Bos taurus CD166 antigen (ALCAM) [Q9BH13]

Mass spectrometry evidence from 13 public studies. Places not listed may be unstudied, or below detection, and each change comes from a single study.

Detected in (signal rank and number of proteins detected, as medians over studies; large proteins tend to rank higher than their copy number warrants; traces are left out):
- myoblasts [rank 380 of 4800 (1 study)]
- arcuate nucleus [rank 690 of 4300 (1 study)]
- granulosa cells [rank 900 of 4100 (1 study)]
- peripheral blood lymphocytes [rank 620 of 1900 (1 study)]
- kidney [rank 1600 of 5200 (1 study)]
- vitreous humor [rank 790 of 1200 (1 study)]
- rumen epithelium [rank 1900 of 3000 (1 study)]
- MDBK cells [rank 2200 of 3100 (1 study)]
- testis [rank 2900 of 4400 (1 study)]

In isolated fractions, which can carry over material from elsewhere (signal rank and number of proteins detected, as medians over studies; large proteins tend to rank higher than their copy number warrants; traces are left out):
- BL20 cells, extracellular vesicles (Bos taurus with Theileria annulata) [rank 220 of 810 (1 study)]
- rod outer segments, membranes [rank 490 of 2900 (1 study)]
- seminal plasma, extracellular vesicles [rank 510 of 1800 (1 study)]

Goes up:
- peripheral blood lymphocytes of cows whose calves had bovine neonatal pancytopenia (immune deviant phenotype); pokeweed mitogen (48 h) vs unstimulated, in BNP immune deviant cows: 4.4× (n=2)

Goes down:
- small extracellular vesicles isolated by ultracentrifugation from foetal bovine serum; heat inactivation after EV depletion vs no heat inactivation: 2.9× (n=3)
- small extracellular vesicles isolated by ultracentrifugation from foetal bovine serum; heat inactivation after EV depletion vs heat inactivation before EV depletion: 3.1× (n=3)